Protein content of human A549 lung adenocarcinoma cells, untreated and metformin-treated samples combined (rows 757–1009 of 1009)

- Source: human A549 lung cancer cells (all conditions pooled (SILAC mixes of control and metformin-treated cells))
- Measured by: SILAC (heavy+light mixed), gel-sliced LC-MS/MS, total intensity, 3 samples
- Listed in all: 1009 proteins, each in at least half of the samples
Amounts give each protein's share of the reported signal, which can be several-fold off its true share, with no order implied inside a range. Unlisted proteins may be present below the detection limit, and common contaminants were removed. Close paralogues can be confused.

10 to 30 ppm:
Alpha-adducin (ADD1) [P35611]; Adenosine kinase (ADK) [P55263]; Proteasomal ubiquitin receptor ADRM1 (ADRM1) [Q16186]; Mitochondrial inner membrane m-AAA protease component AFG3L2 (AFG3L2/ANK2) [Q9Y4W6]; A-kinase anchor protein 12 (AKAP12) [Q02952]; Methylmalonate-semialdehyde/malonate-semialdehyde dehydrogenase [acylating], mitochondrial (ALDH6A1) [Q02252]; Annexin A6 (ANXA6) [P08133]; AP-3 complex subunit beta-1 (AP3B1) [O00203]; MICOS complex subunit MIC26 (APOO) [Q9BUR5]; ADP-ribosylation factor 6 (ARF6) [P62330]; ADP-ribosylation factor GTPase-activating protein 1 (ARFGAP1) [Q8N6T3]; Actin-related protein 2/3 complex subunit 2 (ARPC2) [O15144]; BPTF-associated chromatin complex component 1 (BACC1) [Q8IXM2]; Flavin reductase (NADPH) (BLVRB) [P30043]; eIF5-mimic protein 1 (BZW2) [Q9Y6E2]; Ester hydrolase C11orf54 (C11orf54) [Q9H0W9]; Caprin-1 (CAPRIN1) [Q14444]; Caveolin-1 (CAV1) [Q03135]; Chromobox protein homolog 3 (CBX3) [Q13185]; Cell division cycle and apoptosis regulator protein 1 (CCAR1) [Q8IX12]; CD59 glycoprotein (CD59) [P13987]; Cell division control protein 42 homolog (CDC42) [P60953]; Cell division cycle 5-like protein (CDC5L) [Q99459]; MICOS complex subunit MIC19 (CHCHD3) [Q9NX63]; Charged multivesicular body protein 2b (CHMP2B) [Q9UQN3]; Calcineurin B homologous protein 1 (CHP1) [Q99653]; Anamorsin (CIAPIN1) [Q6FI81]; Chloride intracellular channel protein 4 (CLIC4) [Q9Y696]; CAP-Gly domain-containing linker protein 1 (CLIP1) [P30622].
UMP-CMP kinase (CMPK1) [P30085]; Very large A-kinase anchor protein (CRYBG3) [Q68DQ2]; Cold shock domain-containing protein E1 (CSDE1) [O75534]; Casein kinase I isoform alpha (CSNK1A1) [P48729]; Casein kinase II subunit alpha (CSNK2A1/CSNK2A3) [P68400]; Src substrate cortactin (CTTN) [Q14247]; Cullin-4B (CUL4B) [Q13620]; Cytochrome b5 type B (CYB5B) [O43169]; Dynactin subunit 2 (DCTN2) [Q13561]; DNA damage-binding protein 1 (DDB1) [Q16531]; Density-regulated protein (DENR) [O43583]; Protein diaphanous homolog 1 (DIAPH1) [O60610]; Dynamin-1 (DNM1) [Q05193]; Dynamin-1-like protein (DNM1L) [O00429]; Eukaryotic translation initiation factor 4E (EIF4E) [P06730]; Emerin (EMD) [P50402]; Alpha-endosulfine (ENSA) [O43768]; Ephrin type-A receptor 2 (EPHA2) [P29317]; Erlin-2 (ERLIN2) [O94905]; Extended synaptotagmin-1 (ESYT1) [Q9BSJ8]; Four and a half LIM domains protein 1 (FHL1) [Q13642]; FLYWCH family member 2 (FLYWCH2) [Q96CP2]; Golgi-specific brefeldin A-resistance guanine nucleotide exchange factor 1 (GBF1) [Q92538]; Glutamate--cysteine ligase regulatory subunit (GCLM) [P48507]; Gamma-glutamyl hydrolase (GGH) [Q92820]; Guanine nucleotide-binding protein G(i) subunit alpha-1 (GNAI1) [P63096]; Guanine nucleotide-binding protein G(I)/G(S)/G(T) subunit beta-1 (GNB1) [P62873]; Golgi reassembly-stacking protein 2 (GORASP2) [Q9H8Y8]; Growth factor receptor-bound protein 2 (GRB2) [P62993].
GrpE protein homolog 1, mitochondrial (GRPEL1) [Q9HAV7]; Histone H1.0 (H1-0) [P07305]; Hepatoma-derived growth factor-related protein 2 (HDGFL2) [Q7Z4V5]; Heme-binding protein 2 (HEBP2) [Q9Y5Z4]; High mobility group protein B3 (HMGB3) [O15347]; Non-histone chromosomal protein HMG-14 (HMGN1) [P05114]; Heterochromatin protein 1-binding protein 3 (HP1BP3) [Q5SSJ5]; Hypoxanthine-guanine phosphoribosyltransferase (HPRT1) [P00492]; Insulin-degrading enzyme (IDE) [P14735]; Isocitrate dehydrogenase [NADP], mitochondrial (IDH2) [P48735]; Interleukin-18 (IL18) [Q14116]; Jupiter microtubule associated homolog 2 (JPT2) [Q9H910]; Laminin subunit gamma-1 (LAMC1) [P11047]; DNA ligase 3 (LIG3) [P49916]; LIM and calponin homology domains-containing protein 1 (LIMCH1) [Q9UPQ0]; Lon protease homolog, mitochondrial (LONP1) [P36776]; Malignant T-cell-amplified sequence 1 (MCTS1) [Q9ULC4]; 3-mercaptopyruvate sulfurtransferase (MPST) [P25325]; Large ribosomal subunit protein uL11m (MRPL11) [Q9Y3B7]; Large ribosomal subunit protein mL46 (MRPL46) [Q9H2W6]; Small ribosomal subunit protein uS15m (MRPS15) [P82914]; Small ribosomal subunit protein mS22 (MRPS22) [P82650]; Small ribosomal subunit protein mS35 (MRPS35) [P82673]; Small ribosomal subunit protein uS7m (MRPS7) [Q9Y2R9]; RNA-binding protein Musashi homolog 2 (MSI2) [Q96DH6]; Unconventional myosin-Ie (MYO1E) [Q12965]; Nuclear autoantigenic sperm protein (NASP) [P49321]; Nck-associated protein 1 (NCKAP1) [Q9Y2A7]; NADH-ubiquinone oxidoreductase 75 kDa subunit, mitochondrial (NDUFS1) [P28331].
28S rRNA (cytosine(4447)-C(5))-methyltransferase (NOP2) [P46087]; Nucleobindin-2 (NUCB2) [P80303]; Proliferating cell nuclear antigen (PCNA) [P12004]; Sister chromatid cohesion protein PDS5 homolog A (PDS5A) [Q29RF7]; Prefoldin subunit 2 (PFDN2) [Q9UHV9]; Pirin (PIR) [O00625]; Purine nucleoside phosphorylase (PNP) [P00491]; cAMP-dependent protein kinase type II-alpha regulatory subunit (PRKAR2A) [P13861]; Pre-mRNA-processing factor 19 (PRPF19) [Q9UMS4]; Pre-mRNA-processing factor 40 homolog A (PRPF40A) [O75400]; Pre-mRNA-processing-splicing factor 8 (PRPF8) [Q6P2Q9]; Proteasome subunit alpha type-3 (PSMA3) [P25788]; Proteasome subunit beta type-3 (PSMB3) [P49720]; Proteasome subunit beta type-6 (PSMB6) [P28072]; 26S proteasome regulatory subunit 4 (PSMC1) [P62191]; Glycogen phosphorylase, liver form (PYGL) [P06737]; Rab3 GTPase-activating protein non-catalytic subunit (RAB3GAP2) [Q9H2M9]; RNA-binding protein 8A (RBM8A) [Q9Y5S9]; Replication protein A 32 kDa subunit (RPA2) [P15927]; Small ribosomal subunit protein uS15 (RPS13) [P62277]; Small ribosomal subunit protein uS19 (RPS15) [P62841]; Small ribosomal subunit protein uS7 (RPS5) [P46782]; Small ribosomal subunit protein eS7 (RPS7) [P62081]; Serine--tRNA ligase, mitochondrial (SARS2) [Q9NP81]; SEC23-interacting protein (SEC23IP) [Q9Y6Y8]; Protein sel-1 homolog 1 (SEL1L) [Q9UBV2]; Septin-10 (SEPTIN10) [Q9P0V9]; Plasminogen activator inhibitor 1 (SERPINE1) [P05121]; Sphingosine-1-phosphate lyase 1 (SGPL1) [O95470].
Superkiller complex protein 3 (SKIC3) [Q6PGP7]; Zinc transporter SLC39A7 (SLC39A7) [Q92504]; STE20-like serine/threonine-protein kinase (SLK) [Q9H2G2]; Sorting nexin-5 (SNX5) [Q9Y5X3]; Sorting nexin-6 (SNX6) [Q9UNH7]; SRSF protein kinase 1 (SRPK1) [Q96SB4]; Signal recognition particle receptor subunit beta (SRPRB) [Q9Y5M8]; Serine/arginine repetitive matrix protein 1 (SRRM1) [Q8IYB3]; Dolichyl-diphosphooligosaccharide--protein glycosyltransferase subunit STT3B (STT3B) [Q8TCJ2]; Synaptogyrin-2 (SYNGR2) [O43760]; Serine/threonine-protein kinase TAO3 (TAOK3) [Q9H2K8]; TAR DNA-binding protein 43 (TARDBP) [Q13148]; Transcription elongation factor A protein 1 (TCEA1) [P23193]; Transcription factor A, mitochondrial (TFAM) [Q00059]; Transforming growth factor-beta-induced protein ig-h3 (TGFBI) [Q15582]; Trans-Golgi network integral membrane protein 2 (TGOLN2) [O43493]; Cytotoxic granule associated RNA binding protein TIA1 (TIA1) [P31483]; Fructose-2,6-bisphosphatase TIGAR (TIGAR) [Q9NQ88]; Mitochondrial import inner membrane translocase subunit TIM44 (TIMM44) [O43615]; TIP41-like protein (TIPRL) [O75663]; Transmembrane emp24 domain-containing protein 2 (TMED2) [Q15363]; Transmembrane protein 263 (TMEM263) [Q8WUH6]; Tripeptidyl-peptidase 2 (TPP2) [P29144]; Ubiquitin-associated protein 2-like (UBAP2L) [Q14157]; SUMO-conjugating enzyme UBC9 (UBE2I) [P63279]; Ubiquitin-conjugating enzyme E2 K (UBE2K) [P61086]; UDP-glucuronosyltransferase 1A6 (UGT1A6) [P19224]; Ubiquitin carboxyl-terminal hydrolase 10 (USP10) [Q14694]; Ubiquitin carboxyl-terminal hydrolase 7 (USP7) [Q93009].
Ubiquitin carboxyl-terminal hydrolase 8 (USP8) [P40818]; Vesicle-associated membrane protein-associated protein B/C (VAPB) [O95292]; Prefoldin subunit 3 (VBP1) [P61758]; Vacuolar protein sorting-associated protein 29 (VPS29) [Q9UBQ0]; Vacuolar protein sorting-associated protein 35 (VPS35) [Q96QK1]; WD repeat-containing protein 82 (WDR82) [Q6UXN9]; YLP motif-containing protein 1 (YLPM1) [P49750]; Zinc finger CCCH domain-containing protein 4 (ZC3H4) [Q9UPT8].

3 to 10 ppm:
BRISC complex subunit Abraxas 2 (ABRAXAS2) [Q15018]; 3-ketoacyl-CoA thiolase, peroxisomal (ACAA1) [P09110]; Actin-like protein 6A (ACTL6A) [O96019]; Alkyldihydroxyacetonephosphate synthase, peroxisomal (AGPS) [O00116]; BAG family molecular chaperone regulator 3 (BAG3) [O95817]; Hsp90 co-chaperone Cdc37 (CDC37) [Q16543]; Parafibromin (CDC73) [Q6P1J9]; Cadherin-6 (CDH6) [P55285]; Cyclin-dependent kinase 5 (CDK5) [Q00535]; Clathrin interactor 1 (CLINT1) [Q14677]; Contactin-1 (CNTN1) [Q12860]; Cytochrome b5 (CYB5A) [P00167]; 1,25-dihydroxyvitamin D(3) 24-hydroxylase, mitochondrial (CYP24A1) [Q07973]; ATP-dependent RNA helicase DHX29 (DHX29) [Q7Z478].
ATP-dependent DNA/RNA helicase DHX36 (DHX36) [Q9H2U1]; Cytoplasmic dynein 1 light intermediate chain 1 (DYNC1LI1) [Q9Y6G9]; Eukaryotic translation initiation factor 2 subunit 1 (EIF2S1) [P05198]; ER membrane protein complex subunit 4 (EMC4) [Q5J8M3]; Peptidyl-prolyl cis-trans isomerase FKBP5 (FKBP5) [Q13451]; Golgin subfamily A member 5 (GOLGA5) [Q8TBA6]; Host cell factor 1 (HCFC1) [P51610]; Heterogeneous nuclear ribonucleoprotein L-like (HNRNPLL) [Q8WVV9]; Hippocalcin-like protein 1 (HPCAL1/NCALD/HPCA) [P37235]; (3R)-3-hydroxyacyl-CoA dehydrogenase (HSD17B8) [Q92506]; Isoamyl acetate-hydrolyzing esterase 1 homolog (IAH1) [Q2TAA2]; Jupiter microtubule associated homolog 1 (JPT1) [Q9UK76]; Mesencephalic astrocyte-derived neurotrophic factor (MANF) [P55145]; LRP chaperone MESD (MESD) [Q14696].
MOB kinase activator 1A (MOB1A/MOB1B) [Q9H8S9]; Large ribosomal subunit protein uL24m (MRPL24) [Q96A35]; Large ribosomal subunit protein bL28m (MRPL28) [Q13084]; Microtubule-associated tumor suppressor 1 (MTUS1) [Q9ULD2]; N-alpha-acetyltransferase 50 (NAA50) [Q9GZZ1]; NADH dehydrogenase [ubiquinone] 1 alpha subcomplex subunit 12 (NDUFA12) [Q9UI09]; NADH dehydrogenase [ubiquinone] iron-sulfur protein 7, mitochondrial (NDUFS7) [O75251]; Nectin-2 (NECTIN2) [Q92692]; Nucleoside diphosphate kinase 3 (NME3) [Q13232]; 5'-nucleotidase domain-containing protein 1 (NT5DC1) [Q5TFE4]; Nuclear pore complex protein Nup155 (NUP155) [O75694]; Nuclear pore complex protein Nup214 (NUP214) [P35658]; Nuclear pore complex protein Nup93 (NUP93) [Q8N1F7]; 2-oxoglutarate dehydrogenase complex component E1 (OGDH) [Q02218].
Protein mono-ADP-ribosyltransferase PARP4 (PARP4) [Q9UKK3]; Programmed cell death protein 6 (PDCD6) [O75340]; Pyrroline-5-carboxylate reductase 2 (PYCR2) [Q96C36]; Ras-related protein Rab-10 (RAB10) [P61026]; Ras-related protein Rab-8A (RAB8A) [P61006]; E3 SUMO-protein ligase RanBP2 (RANBP2/RGPD8/RGPD5/…) [P49792]; RNA-binding protein 25 (RBM25) [P49756]; RNA-binding protein 26 (RBM26) [Q5T8P6]; Ribonuclease P protein subunit p30 (RPP30) [P78346]; Small ribosomal subunit protein uS11 (RPS14) [P62263]; Spliceosome associated factor 3, U4/U6 recycling protein (SART3) [Q15020]; Serine dehydratase-like (SDSL) [Q96GA7]; Splicing factor 3B subunit 2 (SF3B2) [Q13435]; SH3 domain-containing kinase-binding protein 1 (SH3KBP1) [Q96B97].
SWI/SNF-related matrix-associated actin-dependent regulator of chromatin subfamily D member 2 (SMARCD2) [Q92925]; Testin (TES) [Q9UGI8]; Voltage-gated monoatomic cation channel TMEM109 (TMEM109) [Q9BVC6]; Tropomodulin-3 (TMOD3) [Q9NYL9]; Thioredoxin-related transmembrane protein 1 (TMX1) [Q9H3N1]; Mitochondrial import receptor subunit TOM22 homolog (TOMM22) [Q9NS69]; Nucleoprotein TPR (TPR) [P12270]; Splicing factor U2AF 35 kDa subunit (U2AF1/U2AF1L4) [Q01081]; Ubiquitin-associated protein 2 (UBAP2) [Q5T6F2]; Ubiquitin domain-containing protein UBFD1 (UBFD1) [O14562]; Ubiquitin carboxyl-terminal hydrolase 9X (USP9X/USP9Y) [Q93008]; Vacuolar protein sorting-associated protein 37A (VPS37A) [Q8NEZ2]; WD repeat-containing protein 44 (WDR44) [Q5JSH3]; Pre-mRNA-splicing regulator WTAP (WTAP) [Q15007].

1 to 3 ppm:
Peroxisomal acyl-coenzyme A oxidase 1 (ACOX1) [Q15067]; Activity-dependent neuroprotector homeobox protein (ADNP) [Q9H2P0]; Arfaptin-1 (ARFIP1) [P53367]; CGG triplet repeat-binding protein 1 (CGGBP1) [Q9UFW8]; CCR4-NOT transcription complex subunit 11 (CNOT11) [Q9UKZ1]; ATP-dependent RNA helicase DDX24 (DDX24) [Q9GZR7]; Proteasome adapter and scaffold protein ECM29 (ECPAS) [Q5VYK3]; GMP synthase [glutamine-hydrolyzing] (GMPS) [P49915]; Golgi-associated PDZ and coiled-coil motif-containing protein (GOPC) [Q9HD26]; Microtubule-actin cross-linking factor 1, isoforms 1/2/3/4/5 (MACF1) [Q9UPN3]; tRNA (guanine-N(7)-)-methyltransferase (METTL1) [Q9UBP6]; Ribosome-recycling factor, mitochondrial (MRRF) [Q96E11]; Unconventional myosin-Ib (MYO1B) [O43795]; Cytosolic phospholipase A2 (PLA2G4A) [P47712]; Receptor-type tyrosine-protein phosphatase F (PTPRF) [P10586]; Protein transport protein Sec16A (SEC16A) [O15027]; Mothers against decapentaplegic homolog 2 (SMAD2) [Q15796]; Transcription elongation factor A protein-like 4 (TCEAL4) [Q96EI5]; Treacle protein (TCOF1) [Q13428]; Telomeric repeat-binding factor 2-interacting protein 1 (TERF2IP) [Q9NYB0]; THO complex subunit 2 (THOC2) [Q8NI27]; Tumor protein D53 (TPD52L1) [Q16890]; YY1-associated factor 2 (YAF2) [Q8IY57]; BUB3-interacting and GLEBS motif-containing protein ZNF207 (ZNF207) [O43670].

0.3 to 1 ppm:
Voltage-dependent L-type calcium channel subunit alpha-1D (CACNA1D) [Q01668]; Myosin-14 (MYH14) [Q7Z406]; Large ribosomal subunit protein eL13 (RPL13) [P26373]; U2 small nuclear ribonucleoprotein B'' (SNRPB2) [P08579]; E3 ubiquitin-protein ligase XIAP (XIAP) [P98170].

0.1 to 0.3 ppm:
Zinc finger protein 503 (ZNF503) [Q96F45].